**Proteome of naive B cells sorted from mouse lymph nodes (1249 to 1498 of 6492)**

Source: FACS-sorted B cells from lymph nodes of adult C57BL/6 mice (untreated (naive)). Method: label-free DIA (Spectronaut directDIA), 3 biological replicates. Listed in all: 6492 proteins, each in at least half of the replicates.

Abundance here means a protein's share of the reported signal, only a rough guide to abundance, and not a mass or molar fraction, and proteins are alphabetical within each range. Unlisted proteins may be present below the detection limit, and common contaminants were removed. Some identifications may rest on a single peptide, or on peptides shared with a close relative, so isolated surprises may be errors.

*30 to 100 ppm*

| gene | accession |
| --- | --- |
| Abcb7 | Q61102 |
| Acsl5 | Q8JZR0 |
| Acta1 | P68134 |
| Adrm1 | Q9JKV1 |
| Afg3l2 | Q8JZQ2 |
| Agk | Q9ESW4 |
| Aimp1 | P31230 |
| Akap8 | Q9DBR0 |
| Akr7a2 | Q8CG76 |
| Alad | P10518 |
| Aldh18a1 | Q9Z110 |
| Anxa1 | P10107 |
| Ap1g2 | O88512 |
| Ap2a2 | P17427 |
| Ap2m1 | P84091 |
| Ap3b1 | Q9Z1T1 |
| Ap3d1 | O54774 |
| Apmap | Q9D7N9 |
| Apoa1 | Q00623 |
| Arf5 | P84084 |
| Arfgef1 | G3X9K3 |
| Arl6ip5 | Q8R5J9 |
| Armc10 | Q9D0L7 |
| Atad3a | Q925I1 |
| Atm | Q62388 |
| Atp6v0c | P63082 |
| Atxn2l | Q7TQH0 |
| Baz1a | O88379 |
| Bcat2 | O35855 |
| Bpnt1 | Q9Z0S1 |
| Bptf | A2A655 |
| C3 | P01027 |
| Calu | O35887 |
| Cd47 | Q61735 |
| Cdc73 | Q8JZM7 |
| Cdipt | Q8VDP6 |
| Cdk13 | Q69ZA1 |
| Cggbp1 | Q8BHG9 |
| Chchd3 | Q9CRB9 |
| Chd1 | P40201 |
| Chmp4b | Q9D8B3 |
| Cirbp | P60824 |
| Ckap5 | A2AGT5 |
| Cnot2 | Q8C5L3 |
| Cope | O89079 |
| Copz1 | P61924 |
| Cox5a | P12787 |
| Cr2 | P19070 |
| Crnkl1 | P63154 |
| Csrp1 | P97315 |
| Cstb | Q62426 |
| Cstf1 | Q99LC2 |
| Cstf3 | Q99LI7 |
| Ctsc | P97821 |
| Ctsh | P49935 |
| Cul3 | Q9JLV5 |
| Cul4b | A2A432 |
| Cwf19l1 | Q8CI33 |
| Cybb | Q61093 |
| Dbi | P31786 |
| Ddx18 | Q8K363 |
| Def6 | Q8C2K1 |
| Dguok | Q9QX60 |
| Dhx16 | G3X8X0 |
| Dido1 | Q8C9B9 |
| Dnajb11 | Q99KV1 |
| Dok3 | Q9QZK7 |
| Dpm1 | O70152 |
| Drg1 | P32233 |
| Dus3l | Q91XI1 |
| Dync1li1 | Q8R1Q8 |
| Dynll1 | P63168 |
| Ecpas | Q6PDI5 |
| Eed | Q921E6 |
| Eefsec | Q9JHW4 |
| Eif1a | Q60872 |
| Eif2s3x | Q9Z0N1 |
| Eif5b | Q05D44 |
| Eml2 | Q7TNG5 |
| Eps15l1 | Q60902 |
| Etf1 | Q8BWY3 |
| Exosc3 | Q7TQK4 |
| Exosc5 | Q9CRA8 |
| Exosc6 | Q8BTW3 |
| Exosc7 | Q9D0M0 |
| FAM120A | Q6A0A9 |
| Fau | P62862 |
| Fcer2 | P20693 |
| Fdxr | Q61578 |
| Fgd2 | Q8BY35 |
| Fkbp15 | Q6P9Q6 |
| Fli1 | P26323 |
| Gak | Q99KY4 |
| Gatad2b | Q8VHR5 |
| Gbp3 | Q61107 |
| Get3 | O54984 |
| Gmppb | Q8BTZ7 |
| Gnb1 | P62874 |
| Gorasp2 | Q99JX3 |
| Grk6 | O70293 |
| Gtf2b | P62915 |
| Hdlbp | Q8VDJ3 |
| Hmgcl | P38060 |
| Hsd17b11 | Q9EQ06 |
| Hsd17b12 | O70503 |
| Hsdl1 | Q8BTX9 |
| Iah1 | Q9DB29 |
| Idh3g | P70404 |
| Ilkap | Q8R0F6 |
| Ipo7 | Q9EPL8 |
| Irag2 | Q60664 |
| Irf8 | P23611 |
| Isg20l2 | Q3U1G5 |
| Ist1 | Q9CX00 |
| Itih2 | Q61703 |
| Itpr1 | P11881 |
| Jak1 | P52332 |
| Jup | Q02257 |
| Kbtbd11 | Q8BNW9 |
| Kpna4 | O35343 |
| Lrrfip1 | Q3UZ39 |
| Lsm8 | Q6ZWM4 |
| Malt1 | Q2TBA3 |
| Manf | Q9CXI5 |
| Mcm2 | P97310 |
| Mcm5 | P49718 |
| Mcm6 | P97311 |
| Mcm7 | Q61881 |
| Mif | P34884 |
| Msh2 | P43247 |
| Msh6 | P54276 |
| Mta3 | Q924K8 |
| Naxe | Q8K4Z3 |
| Ndufa13 | Q9ERS2 |
| Ndufa8 | Q9DCJ5 |
| Ndufb10 | Q9DCS9 |
| Nek7 | Q9ES74 |
| Nmi | O35309 |
| Nmt1 | O70310 |
| Nolc1 | E9Q5C9 |
| Nop10 | Q9CQS2 |
| Nucb1 | Q02819 |
| Nudt16l1 | Q8VHN8 |
| Nup107 | Q8BH74 |
| Nup133 | Q8R0G9 |
| Opa1 | P58281 |
| Osgep | Q8BWU5 |
| Oxct1 | Q9D0K2 |
| Pacs1 | Q8K212 |
| Pcif1 | P59114 |
| Pcmt1 | P23506 |
| Pdcd6 | P12815 |
| Phf3 | B2RQG2 |
| Phf5a | P83870 |
| Pi4ka | E9Q3L2 |
| Pitpnb | P53811 |
| Pitrm1 | Q8K411 |
| Pkn1 | P70268 |
| Plpbp | Q9Z2Y8 |
| Pmm2 | Q9Z2M7 |
| Pmpcb | Q9CXT8 |
| Pold2 | O35654 |
| Polr2c | P97760 |
| Polr2e | Q80UW8 |
| Ppp1cb | P62141 |
| Ppwd1 | Q8CEC6 |
| Pqbp1 | Q91VJ5 |
| Prp4k | Q61136 |
| Prpf38b | Q80SY5 |
| Psmb7 | P70195 |
| Psmd8 | Q9CX56 |
| Ptprcap | Q64697 |
| Pum3 | Q8BKS9 |
| Pura | P42669 |
| Q9D937 | Q9D937 |
| QNG1 | G3X8U3 |
| Ralgps2 | Q9ERD6 |
| Rbbp7 | Q60973 |
| Rbm17 | Q8JZX4 |
| Rbmxl1 | Q91VM5 |
| Rhof | Q8BYP3 |
| Rnpep | Q8VCT3 |
| Rps27a | P62983 |
| Rps6ka5 | Q8C050 |
| Rrp12 | Q6P5B0 |
| Rtf1 | A2AQ19 |
| Safb2 | Q80YR5 |
| Sar1b | Q9CQC9 |
| Scaf4 | Q7TSH6 |
| Scfd1 | Q8BRF7 |
| Scp2 | P32020 |
| Sec13 | Q9D1M0 |
| Sec22b | O08547 |
| Sec23a | Q01405 |
| Selenoh | Q3UQA7 |
| Septin2 | P42208 |
| Septin9 | Q80UG5 |
| Sf3b6 | P59708 |
| Slc39a8 | Q91W10 |
| Sltm | Q8CH25 |
| Sms | P97355 |
| Snap29 | Q9ERB0 |
| Snrpb2 | Q9CQI7 |
| Snx12 | O70493 |
| Spag7 | Q7TNE3 |
| Spag9 | Q58A65 |
| Srp54 | P14576 |
| Srsf11 | E9Q6E5 |
| Ssbp1 | Q9CYR0 |
| Stag1 | Q9D3E6 |
| Stap1 | Q9JM90 |
| Stk26 | Q99JT2 |
| Stoml2 | Q99JB2 |
| Strbp | Q91WM1 |
| Stt3a | P46978 |
| Stxbp2 | Q64324 |
| Tbc1d1 | Q60949 |
| Tbc1d10c | Q8C9V1 |
| Tbca | P48428 |
| Tbcb | Q9D1E6 |
| Tecr | Q9CY27 |
| Themis2 | Q91YX0 |
| Thoc2 | B1AZI6 |
| Timm44 | O35857 |
| Tlr9 | Q9EQU3 |
| Tmed9 | Q99KF1 |
| Tmem43 | Q9DBS1 |
| Trp53i11 | Q4QQM4 |
| Tsr1 | Q5SWD9 |
| Ttc38 | A3KMP2 |
| Tubb1 | A2AQ07 |
| Txndc5 | Q91W90 |
| Txnrd1 | Q9JMH6 |
| Uba7 | Q9DBK7 |
| Ubap2l | Q80X50 |
| Ube2k | P61087 |
| Ugp2 | Q91ZJ5 |
| Uqcrb | Q9D855 |
| Uqcrh | P99028 |
| Vcl | Q64727 |
| Vps26a | P40336 |
| Vps36 | Q91XD6 |
| Washc5 | Q8C2E7 |
| Xab2 | Q9DCD2 |
| Xpnpep1 | Q6P1B1 |
| Xpo5 | Q924C1 |
| Xrcc6 | P23475 |
| Zfr | O88532 |
| Znf512 | Q69Z99 |
| Znf638 | Q61464 |